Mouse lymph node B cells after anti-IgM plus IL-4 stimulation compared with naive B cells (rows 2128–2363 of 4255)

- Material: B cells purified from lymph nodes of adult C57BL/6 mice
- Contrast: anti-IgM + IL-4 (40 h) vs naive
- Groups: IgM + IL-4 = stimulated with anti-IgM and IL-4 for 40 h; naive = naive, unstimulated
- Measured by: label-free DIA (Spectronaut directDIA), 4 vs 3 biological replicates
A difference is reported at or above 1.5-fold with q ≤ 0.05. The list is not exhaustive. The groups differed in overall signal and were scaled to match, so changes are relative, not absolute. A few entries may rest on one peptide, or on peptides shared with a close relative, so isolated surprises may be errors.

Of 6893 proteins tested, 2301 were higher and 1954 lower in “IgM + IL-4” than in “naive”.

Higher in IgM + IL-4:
- Tmem214 (Transmembrane protein 214) [Q8BM55] | 2.7×, 4/4 agree
- Mrps22 (Small ribosomal subunit protein mS22) [Q9CXW2] | 2.7×, 4/4 agree
- Naa40 (N-alpha-acetyltransferase 40) [Q8VE10] | 2.7×, 4/4 agree
- Sik2 (Serine/threonine-protein kinase SIK2) [Q8CFH6] | 2.7×, 4/4 agree
- Npm1 (Nucleophosmin) [Q61937] | 2.7×, 4/4 agree
- Zcchc7 (Zinc finger CCHC domain-containing protein 7) [B1AX39] | 2.7×, 4/4 agree
- Utp20 (Small subunit processome component 20 homolog) [Q5XG71] | 2.7×, 4/4 agree
- R3hcc1 (R3H and coiled-coil domain-containing protein 1) [Q8BSI6] | 2.7×, 4/4 agree
- Ddx27 (Probable ATP-dependent RNA helicase DDX27) [Q921N6] | 2.7×, 4/4 agree
- Tmem165 (Putative divalent cation/proton antiporter TMEM165) [P52875] | 2.7×, 4/4 agree
- Snd1 (Staphylococcal nuclease domain-containing protein 1) [Q78PY7] | 2.7×, 4/4 agree
- Setd3 (Actin-histidine N-methyltransferase) [Q91WC0] | 2.7×, 4/4 agree
- Sppl2a (Signal peptide peptidase-like 2A) [Q9JJF9] | 2.6×, 4/4 agree
- Epm2aip1 (EPM2A-interacting protein 1) [Q8VEH5] | 2.6×, 4/4 agree
- Taf1c (TATA box-binding protein-associated factor RNA polymerase I subunit C) [Q6PDZ2] | 2.6×, 4/4 agree
- Bcl2l11 (Bcl-2-like protein 11) [O54918] | 2.6×, 4/4 agree
- Oxct1 (Succinyl-CoA:3-ketoacid coenzyme A transferase 1, mitochondrial) [Q9D0K2] | 2.6×, 4/4 agree
- Gabarapl2 (Gamma-aminobutyric acid receptor-associated protein-like 2) [P60521] | 2.6×, 4/4 agree
- Polr1c (DNA-directed RNA polymerases I and III subunit RPAC1) [P52432] | 2.6×, 4/4 agree
- Aasdhppt (L-aminoadipate-semialdehyde dehydrogenase-phosphopantetheinyl transferase) [Q9CQF6] | 2.6×, 4/4 agree
- Nasp (Nuclear autoantigenic sperm protein) [Q99MD9] | 2.6×, 4/4 agree
- Tmem256 (Transmembrane protein 256) [Q5F285] | 2.6×, 4/4 agree
- Ncln (BOS complex subunit NCLN) [Q8VCM8] | 2.6×, 4/4 agree
- Rpl19 (Large ribosomal subunit protein eL19) [P84099] | 2.6×, 4/4 agree
- Ptpmt1 (Phosphatidylglycerophosphatase and protein-tyrosine phosphatase 1) [Q66GT5] | 2.6×, 4/4 agree
- Clic4 (Chloride intracellular channel protein 4) [Q9QYB1] | 2.6×, 4/4 agree
- Rexo1 (RNA exonuclease 1 homolog) [Q7TT28] | 2.6×, 4/4 agree
- Peak1 (Inactive tyrosine-protein kinase PEAK1) [Q69Z38] | 2.6×, 4/4 agree
- Ipo7 (Importin-7) [Q9EPL8] | 2.6×, 4/4 agree
- Tgs1 (Trimethylguanosine synthase) [Q923W1] | 2.6×, 4/4 agree
- Tnfrsf13b (Tumor necrosis factor receptor superfamily member 13B) [Q9ET35] | 2.6×, 4/4 agree
- Reep4 (Receptor expression-enhancing protein 4) [Q8K072] | 2.6×, 4/4 agree
- Nars1 (Asparagine--tRNA ligase, cytoplasmic) [Q8BP47] | 2.6×, 4/4 agree
- Ranbp9 (Ran-binding protein 9) [P69566] | 2.6×, 4/4 agree
- B4galt1 (Beta-1,4-galactosyltransferase 1) [P15535] | 2.6×, 4/4 agree
- Snapc4 (snRNA-activating protein complex subunit 4) [Q8BP86] | 2.6×, 4/4 agree
- Tcf3 (Transcription factor E2-alpha) [P15806] | 2.6×, 4/4 agree
- Itprid2 (Protein ITPRID2) [Q922B9] | 2.6×, 4/4 agree
- Psmf1 (Proteasome inhibitor PI31 subunit) [Q8BHL8] | 2.6×, 4/4 agree
- Rbbp7 (Histone-binding protein RBBP7) [Q60973] | 2.6×, 4/4 agree
- Ube2e1 (Ubiquitin-conjugating enzyme E2 E1) [P52482] | 2.6×, 4/4 agree
- Elovl5 (Very long chain fatty acid elongase 5) [Q8BHI7] | 2.6×, 4/4 agree
- Rpl17 (Large ribosomal subunit protein uL22) [Q9CPR4] | 2.6×, 4/4 agree
- Gart (Trifunctional purine biosynthetic protein adenosine-3) [Q64737] | 2.6×, 4/4 agree
- Mrps12 (Small ribosomal subunit protein uS12m) [O35680] | 2.6×, 4/4 agree
- Atp1a1 (Sodium/potassium-transporting ATPase subunit alpha-1) [Q8VDN2] | 2.6×, 4/4 agree
- Rpsa (Small ribosomal subunit protein uS2) [P14206] | 2.6×, 4/4 agree
- Aldh18a1 (Delta-1-pyrroline-5-carboxylate synthase) [Q9Z110] | 2.6×, 4/4 agree
- Acat2 (Acetyl-CoA acetyltransferase, cytosolic) [Q8CAY6] | 2.6×, 4/4 agree
- Oga (Protein O-GlcNAcase) [Q9EQQ9] | 2.6×, 4/4 agree
- Erich1 (E9Glutamate rich 1) [E9PY43] | 2.6×, 4/4 agree
- Aldoa (Fructose-bisphosphate aldolase A) [P05064] | 2.6×, 4/4 agree
- Golgb1 (E9Golgi autoantigen, golgin subfamily b, macrogolgin 1) [E9PVZ8] | 2.6×, 4/4 agree
- Efhd2 (EF-hand domain-containing protein D2) [Q9D8Y0] | 2.6×, 4/4 agree
- Vps13a (Intermembrane lipid transfer protein VPS13A) [Q5H8C4] | 2.6×, 4/4 agree
- Mrps5 (Small ribosomal subunit protein uS5m) [Q99N87] | 2.6×, 4/4 agree
- Riok3 (Serine/threonine-protein kinase RIO3) [Q9DBU3] | 2.6×, 4/4 agree
- Dnajc3 (DnaJ homolog subfamily C member 3) [Q91YW3] | 2.6×, 4/4 agree
- Sh3bp5 (SH3 domain-binding protein 5) [Q9Z131] | 2.6×, 4/4 agree
- Mrpl17 (Large ribosomal subunit protein bL17m) [Q9D8P4] | 2.6×, 4/4 agree
- Eif2b4 (Translation initiation factor eIF2B subunit delta) [Q61749] | 2.6×, 4/4 agree
- Mrpl27 (Large ribosomal subunit protein bL27m) [Q99N92] | 2.6×, 4/4 agree
- Eif2a (Eukaryotic translation initiation factor 2A) [Q8BJW6] | 2.6×, 4/4 agree
- Rpl37 (Large ribosomal subunit protein eL37) [Q9D823] | 2.6×, 4/4 agree
- Eif2s2 (Eukaryotic translation initiation factor 2 subunit 2) [Q99L45] | 2.6×, 4/4 agree
- Aldh7a1 (Alpha-aminoadipic semialdehyde dehydrogenase) [Q9DBF1] | 2.6×, 4/4 agree
- Tmc8 (Transmembrane channel-like protein 8) [Q7TN58] | 2.6×, 4/4 agree
- Abcd3 (ATP-binding cassette sub-family D member 3) [P55096] | 2.5×, 4/4 agree
- Pecr (Peroxisomal trans-2-enoyl-CoA reductase) [Q99MZ7] | 2.5×, 4/4 agree
- Dph5 (Diphthine methyl ester synthase) [Q9CWQ0] | 2.5×, 4/4 agree
- Smyd5 (Protein-lysine N-trimethyltransferase SMYD5) [Q3TYX3] | 2.5×, 4/4 agree
- Ormdl2 (ORM1-like protein 2) [Q9CQZ0] | 2.5×, 4/4 agree
- Prag1 (Inactive tyrosine-protein kinase PRAG1) [Q571I4] | 2.5×, 4/4 agree
- Med26 (Mediator of RNA polymerase II transcription subunit 26) [Q7TN02] | 2.5×, 4/4 agree
- Rnf126 (E3 ubiquitin-protein ligase RNF126) [Q91YL2] | 2.5×, 4/4 agree
- Rasal1 (RasGAP-activating-like protein 1) [Q9Z268] | 2.5×, 4/4 agree
- Eif2s3y (Eukaryotic translation initiation factor 2 subunit 3, Y-linked) [Q9Z0N2] | 2.5×, 4/4 agree
- Nme1 (Nucleoside diphosphate kinase A) [P15532] | 2.5×, 4/4 agree
- Slc25a15 (Mitochondrial ornithine transporter 1) [Q9WVD5] | 2.5×, 4/4 agree
- Med7 (Mediator of RNA polymerase II transcription subunit 7) [Q9CZB6] | 2.5×, 4/4 agree
- Ppid (Peptidyl-prolyl cis-trans isomerase D) [Q9CR16] | 2.5×, 4/4 agree
- Drg2 (Developmentally-regulated GTP-binding protein 2) [Q9QXB9] | 2.5×, 4/4 agree
- Atrx (Transcriptional regulator ATRX) [Q61687] | 2.5×, 4/4 agree
- Trdmt1 (tRNA (cytosine(38)-C(5))-methyltransferase) [O55055] | 2.5×, 4/4 agree
- Mfsd1 (Lysosomal dipeptide transporter MFSD1) [Q9DC37] | 2.5×, 4/4 agree
- Dcp2 (m7GpppN-mRNA hydrolase) [Q9CYC6] | 2.5×, 4/4 agree
- Nup50 (Nuclear pore complex protein Nup50) [Q9JIH2] | 2.5×, 4/4 agree
- Nr2c1 (Nuclear receptor subfamily 2 group C member 1) [Q505F1] | 2.5×, 4/4 agree
- Hspa14 (Heat shock 70 kDa protein 14) [Q99M31] | 2.5×, 4/4 agree
- Ppp2r1b (Serine/threonine-protein phosphatase 2A 65 kDa regulatory subunit A beta isoform) [Q7TNP2] | 2.5×, 4/4 agree
- Sik3 (Serine/threonine-protein kinase SIK3) [Q6P4S6] | 2.5×, 4/4 agree
- Nsa2 (Ribosome biogenesis protein NSA2 homolog) [Q9CR47] | 2.5×, 4/4 agree
- Ascc2 (Activating signal cointegrator 1 complex subunit 2) [Q91WR3] | 2.5×, 4/4 agree
- Ccdc50 (Coiled-coil domain-containing protein 50) [Q810U5] | 2.5×, 4/4 agree
- Vav3 (Guanine nucleotide exchange factor VAV3) [Q9R0C8] | 2.5×, 4/4 agree
- Grwd1 (Glutamate-rich WD repeat-containing protein 1) [Q810D6] | 2.5×, 4/4 agree
- Tubb2b (Tubulin beta-2B chain) [Q9CWF2] | 2.5×, 4/4 agree
- Acsl3 (Fatty acid CoA ligase Acsl3) [Q9CZW4] | 2.5×, 4/4 agree
- Rpl8 (Large ribosomal subunit protein uL2) [P62918] | 2.5×, 4/4 agree
- Ubr5 (E3 ubiquitin-protein ligase UBR5) [Q80TP3] | 2.5×, 4/4 agree
- Os9 (Protein OS-9) [Q8K2C7] | 2.5×, 4/4 agree
- Wdr77 (Methylosome protein WDR77) [Q99J09] | 2.5×, 4/4 agree
- Canx (Calnexin) [P35564] | 2.5×, 4/4 agree
- Ankmy2 (Ankyrin repeat and MYND domain-containing protein 2) [Q3TPE9] | 2.5×, 4/4 agree
- Tspyl1 (Testis-specific Y-encoded-like protein 1) [O88852] | 2.5×, 4/4 agree
- Eif3g (Eukaryotic translation initiation factor 3 subunit G) [Q9Z1D1] | 2.5×, 4/4 agree
- Rpl31 (Large ribosomal subunit protein eL31) [P62900] | 2.5×, 4/4 agree
- Senp3 (Sentrin-specific protease 3) [Q9EP97] | 2.5×, 4/4 agree
- Taf1b (TATA box-binding protein-associated factor RNA polymerase I subunit B) [P97358] | 2.5×, 4/4 agree
- Eef2 (Elongation factor 2) [P58252] | 2.5×, 4/4 agree
- Elp4 (Elongator complex protein 4) [Q9ER73] | 2.5×, 4/4 agree
- Eif3h (Eukaryotic translation initiation factor 3 subunit H) [Q91WK2] | 2.5×, 4/4 agree
- Ddx21 (Nucleolar RNA helicase 2) [Q9JIK5] | 2.5×, 4/4 agree
- Riok2 (Serine/threonine-protein kinase RIO2) [Q9CQS5] | 2.5×, 4/4 agree
- Telo2 (Telomere length regulation protein TEL2 homolog) [Q9DC40] | 2.5×, 4/4 agree
- Rtn4 (Reticulon-4) [Q99P72] | 2.5×, 4/4 agree
- Ube2a (Ubiquitin-conjugating enzyme E2 A) [Q9Z255] | 2.5×, 4/4 agree
- Wdr75 (WD repeat-containing protein 75) [Q3U821] | 2.5×, 4/4 agree

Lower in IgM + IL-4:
- Wdr13 (WD repeat-containing protein 13) [Q91V09] | 2.6×, 4/4 agree
- Uqcr11 (Cytochrome b-c1 complex subunit 10) [Q9CPX8] | 2.6×, 4/4 agree
- P01747 (Ig heavy chain V region 36-65) | 2.6×, 4/4 agree
- Dnm2 (Dynamin-2) [P39054] | 2.6×, 4/4 agree
- Oma1 (Metalloendopeptidase OMA1, mitochondrial) [Q9D8H7] | 2.6×, 4/4 agree
- Ntaq1 (Protein N-terminal glutamine amidohydrolase) [Q80WB5] | 2.6×, 4/4 agree
- S1pr4 (Sphingosine 1-phosphate receptor 4) [Q9Z0L1] | 2.6×, 4/4 agree
- Pik3r1 (Phosphatidylinositol 3-kinase regulatory subunit alpha) [P26450] | 2.6×, 4/4 agree
- Myo1d (Unconventional myosin-Id) [Q5SYD0] | 2.6×, 4/4 agree
- Aamdc (Mth938 domain-containing protein) [Q8R0P4] | 2.6×, 4/4 agree
- Arpc1b (Actin-related protein 2/3 complex subunit 1B) [Q9WV32] | 2.6×, 4/4 agree
- Mndal (Myeloid cell nuclear differentiation antigen-like protein) [D0QMC3] | 2.6×, 4/4 agree
- Nudt16l1 (Tudor-interacting repair regulator protein) [Q8VHN8] | 2.6×, 4/4 agree
- Wdr1 (WD repeat-containing protein 1) [O88342] | 2.6×, 4/4 agree
- Dpf2 (Zinc finger protein ubi-d4) [Q61103] | 2.6×, 4/4 agree
- Rab1b (Ras-related protein Rab-1B) [Q9D1G1] | 2.6×, 4/4 agree
- Ssh2 (Protein phosphatase Slingshot homolog 2) [Q5SW75] | 2.6×, 4/4 agree
- Usf1 (Upstream stimulatory factor 1) [Q61069] | 2.6×, 4/4 agree
- P04940 (Ig kappa chain V-VI region NQ2-17.4.1) | 2.6×, 4/4 agree
- Gga1 (ADP-ribosylation factor-binding protein GGA1) [Q8R0H9] | 2.6×, 4/4 agree
- Gnpda2 (Glucosamine-6-phosphate deaminase 2) [Q9CRC9] | 2.6×, 4/4 agree
- Tbc1d13 (TBC1 domain family member 13) [Q8R3D1] | 2.6×, 4/4 agree
- H2az1/H2az2 (Histone H2A.Z) [P0C0S6] | 2.6×, 4/4 agree
- Ofd1 (Centriole and centriolar satellite protein OFD1) [Q80Z25] | 2.6×, 4/4 agree
- Cd37 (Leukocyte antigen CD37) [Q61470] | 2.6×, 4/4 agree
- Arap2 (Arf-GAP with Rho-GAP domain, ANK repeat and PH domain-containing protein 2) [Q8BZ05] | 2.6×, 4/4 agree
- Nfatc2ip (NFATC2-interacting protein) [O09130] | 2.6×, 4/4 agree
- Actb (Actin, cytoplasmic 1) [P60710] | 2.6×, 4/4 agree
- Itpr1 (Inositol 1,4,5-trisphosphate-gated calcium channel ITPR1) [P11881] | 2.6×, 4/4 agree
- Pds5b (Sister chromatid cohesion protein PDS5 homolog B) [Q4VA53] | 2.6×, 4/4 agree
- Ppp6r2 (Serine/threonine-protein phosphatase 6 regulatory subunit 2) [Q8R3Q2] | 2.6×, 4/4 agree
- Hadhb (Trifunctional enzyme subunit beta, mitochondrial) [Q99JY0] | 2.6×, 4/4 agree
- Chmp1a (Charged multivesicular body protein 1a) [Q921W0] | 2.5×, 4/4 agree
- Kdsr (3-ketodihydrosphingosine reductase) [Q6GV12] | 2.5×, 4/4 agree
- Uggt1 (UDP-glucose:glycoprotein glucosyltransferase 1) [Q6P5E4] | 2.5×, 4/4 agree
- Ethe1 (Persulfide dioxygenase ETHE1, mitochondrial) [Q9DCM0] | 2.5×, 4/4 agree
- Cmtm7 (CKLF-like MARVEL transmembrane domain-containing protein 7) [Q9ESD6] | 2.5×, 4/4 agree
- Unkl (Putative E3 ubiquitin-protein ligase UNKL) [Q5FWH2] | 2.5×, 3/3 agree
- Arpc2 (Actin-related protein 2/3 complex subunit 2) [Q9CVB6] | 2.5×, 4/4 agree
- Cd53 (Leukocyte surface antigen CD53) [Q61451] | 2.5×, 3/3 agree
- Utp23 (rRNA-processing protein UTP23 homolog) [Q9CX11] | 2.5×, 4/4 agree
- Wdr41 (WD repeat-containing protein 41) [Q3UDP0] | 2.5×, 4/4 agree
- Stk4 (Serine/threonine-protein kinase 4) [Q9JI11] | 2.5×, 4/4 agree
- Dnttip1 (Deoxynucleotidyltransferase terminal-interacting protein 1) [Q99LB0] | 2.5×, 4/4 agree
- Ppox (Protoporphyrinogen oxidase) [P51175] | 2.5×, 4/4 agree
- Pgm2l1 (Glucose 1,6-bisphosphate synthase) [Q8CAA7] | 2.5×, 4/4 agree
- Tmbim6 (Bax inhibitor 1) [Q9D2C7] | 2.5×, 4/4 agree
- Creb1 (Cyclic AMP-responsive element-binding protein 1) [Q01147] | 2.5×, 4/4 agree
- Prkacb (cAMP-dependent protein kinase catalytic subunit beta) [P68181] | 2.5×, 4/4 agree
- Glrx (Glutaredoxin-1) [Q9QUH0] | 2.5×, 4/4 agree
- Ankfy1 (Rabankyrin-5) [Q810B6] | 2.5×, 4/4 agree
- Herc1 (E9HECT and RLD domain containing E3 ubiquitin protein ligase family member 1) [E9PZP8] | 2.5×, 4/4 agree
- Cep57 (Centrosomal protein of 57 kDa) [Q8CEE0] | 2.5×, 4/4 agree
- Mtr (Methionine synthase) [A6H5Y3] | 2.5×, 4/4 agree
- Abhd16a (Phosphatidylserine lipase ABHD16A) [Q9Z1Q2] | 2.5×, 4/4 agree
- Exog (Nuclease EXOG, mitochondrial) [Q8C163] | 2.5×, 4/4 agree
- Bacc1 (BPTF-associated chromatin complex component 1) [Q9DCT6] | 2.5×, 4/4 agree
- Hnrnpul1 (Heterogeneous nuclear ribonucleoprotein U-like protein 1) [Q8VDM6] | 2.5×, 4/4 agree
- Polm (DNA-directed DNA/RNA polymerase mu) [Q9JIW4] | 2.5×, 4/4 agree
- Fech (Ferrochelatase, mitochondrial) [P22315] | 2.5×, 4/4 agree
- Acsm5 (Acyl-coenzyme A synthetase ACSM5, mitochondrial) [Q8BGA8] | 2.5×, 4/4 agree
- Hmgb1 (High mobility group protein B1) [P63158] | 2.5×, 4/4 agree
- Cdc42se2 (CDC42 small effector protein 2) [Q8BGH7] | 2.5×, 4/4 agree
- Eogt (EGF domain-specific O-linked N-acetylglucosamine transferase) [Q8BYW9] | 2.5×, 3/3 agree
- Sesn3 (Sestrin-3) [Q9CYP7] | 2.5×, 3/3 agree
- Tmem123 (Porimin) [Q91Z22] | 2.5×, 4/4 agree
- Ccdc134 (Coiled-coil domain-containing protein 134) [Q8C7V8] | 2.5×, 4/4 agree
- Chuk (Inhibitor of nuclear factor kappa-B kinase subunit alpha) [Q60680] | 2.5×, 4/4 agree
- Lmf1 (Lipase maturation factor 1) [Q3U3R4] | 2.5×, 4/4 agree
- Trabd (TraB domain-containing protein) [Q99JY4] | 2.5×, 4/4 agree
- Acox3 (Peroxisomal acyl-coenzyme A oxidase 3) [Q9EPL9] | 2.5×, 4/4 agree
- Akr1b1 (Aldo-keto reductase family 1 member B1) [P45376] | 2.5×, 4/4 agree
- Btk (Tyrosine-protein kinase BTK) [P35991] | 2.5×, 4/4 agree
- Inpp4b (Type II inositol 3,4-bisphosphate 4-phosphatase) [Q6P1Y8] | 2.5×, 4/4 agree
- Strn (Striatin) [O55106] | 2.5×, 4/4 agree
- Tax1bp3 (Tax1-binding protein 3) [Q9DBG9] | 2.5×, 3/3 agree
- Mrps25 (Small ribosomal subunit protein mS25) [Q9D125] | 2.5×, 4/4 agree
- Acta1 (Actin, alpha skeletal muscle) [P68134] | 2.5×, 3/3 agree
- Nt5c (5'(3')-deoxyribonucleotidase, cytosolic type) [Q9JM14] | 2.5×, 4/4 agree
- Mbd2 (Methyl-CpG-binding domain protein 2) [Q9Z2E1] | 2.5×, 4/4 agree
- Dennd1b (DENN domain-containing protein 1B) [Q3U1T9] | 2.5×, 4/4 agree
- Whr1 (Winged helix repair factor 1) [Q9JHN8] | 2.5×, 4/4 agree
- Q91V76 (Ester hydrolase C11orf54 homolog) | 2.5×, 4/4 agree
- Isoc1 (Isochorismatase domain-containing protein 1) [Q91V64] | 2.5×, 4/4 agree
- Stk26 (Serine/threonine-protein kinase 26) [Q99JT2] | 2.5×, 4/4 agree
- Wbp2 (WW domain-binding protein 2) [P97765] | 2.5×, 4/4 agree
- Apex1 (DNA repair nuclease/redox regulator APEX1) [P28352] | 2.5×, 4/4 agree
- Plekhm1 (Pleckstrin homology domain-containing family M member 1) [Q7TSI1] | 2.5×, 4/4 agree
- Armc10 (Armadillo repeat-containing protein 10) [Q9D0L7] | 2.5×, 4/4 agree
- Tgfbr2 (TGF-beta receptor type-2) [Q62312] | 2.5×, 4/4 agree
- Apbb1ip (Amyloid beta A4 precursor protein-binding family B member 1-interacting protein) [Q8R5A3] | 2.5×, 4/4 agree
- Tank (TRAF family member-associated NF-kappa-B activator) [P70347] | 2.5×, 4/4 agree
- Dus3l (tRNA-dihydrouridine(47) synthase [NAD(P)(+)]-like) [Q91XI1] | 2.4×, 4/4 agree
- Tbc1d9b (TBC1 domain family member 9B) [Q5SVR0] | 2.4×, 4/4 agree
- P01631 (Ig kappa chain V-II region 26-10) | 2.4×, 4/4 agree
- Clcn7 (H(+)/Cl(-) exchange transporter 7) [O70496] | 2.4×, 4/4 agree
- Ptms (Parathymosin) [Q9D0J8] | 2.4×, 4/4 agree
- Vps72 (Vacuolar protein sorting-associated protein 72 homolog) [Q62481] | 2.4×, 4/4 agree
- Irf9 (Interferon regulatory factor 9) [Q61179] | 2.4×, 4/4 agree
- Plcg2 (1-phosphatidylinositol 4,5-bisphosphate phosphodiesterase gamma-2) [Q8CIH5] | 2.4×, 4/4 agree
- Actr3 (Actin-related protein 3) [Q99JY9] | 2.4×, 4/4 agree
- Ighv1-18 (A0A0A6Immunoglobulin heavy variable V1-18) [A0A0A6YXN4] | 2.4×, 4/4 agree
- Spice1 (Spindle and centriole-associated protein 1) [Q8C804] | 2.4×, 4/4 agree
- Sp2 (Transcription factor Sp2) [Q9D2H6] | 2.4×, 4/4 agree
- Fxn (Frataxin, mitochondrial) [O35943] | 2.4×, 3/3 agree
- Ugp2 (UTP--glucose-1-phosphate uridylyltransferase) [Q91ZJ5] | 2.4×, 4/4 agree
- Eml4 (Echinoderm microtubule-associated protein-like 4) [Q3UMY5] | 2.4×, 4/4 agree
- Tmpo (Lamina-associated polypeptide 2, isoforms beta/delta/epsilon/gamma) [Q61029] | 2.4×, 4/4 agree
- Fth1 (Ferritin heavy chain) [P09528] | 2.4×, 4/4 agree
- Kat6b (Histone acetyltransferase KAT6B) [Q8BRB7] | 2.4×, 4/4 agree
- Abhd11 (sn-1-specific diacylglycerol lipase ABHD11) [Q8K4F5] | 2.4×, 4/4 agree
- Hist1h2af (Histone H2A type 1-F) [Q8CGP5] | 2.4×, 4/4 agree
- Epn1 (Epsin-1) [Q80VP1] | 2.4×, 4/4 agree
- Ikbkb (Inhibitor of nuclear factor kappa-B kinase subunit beta) [O88351] | 2.4×, 4/4 agree
- Q8C708 (Transmembrane protein C16orf54 homolog) | 2.4×, 2/2 agree
- Card11 (Caspase recruitment domain-containing protein 11) [Q8CIS0] | 2.4×, 4/4 agree
- Q8VE95 (UPF0598 protein C8orf82 homolog) | 2.4×, 4/4 agree
- Hsh2d (Hematopoietic SH2 domain-containing protein) [Q6VYH9] | 2.4×, 4/4 agree